Drosophila melanogaster BEST:CK00246, Novel acetylcholine receptor chaperone

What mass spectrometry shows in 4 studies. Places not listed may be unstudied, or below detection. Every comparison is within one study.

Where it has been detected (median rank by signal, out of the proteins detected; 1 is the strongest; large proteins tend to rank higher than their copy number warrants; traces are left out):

• head [#2900 of 5100 (2 studies, 2200 to 3700)]

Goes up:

• salm knockdown vs wild type, in indirect flight muscles of adult Drosophila melanogaster: 2.9x (n=2)

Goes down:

• POLγ exonuclease-deficient mtDNA mutator vs tamas wild-type control, in whole third instar Drosophila melanogaster larvae: 2.5x (n=4)

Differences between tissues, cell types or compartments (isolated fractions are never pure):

• jump muscle vs flight muscle, in Drosophila melanogaster: 2x higher (n=2)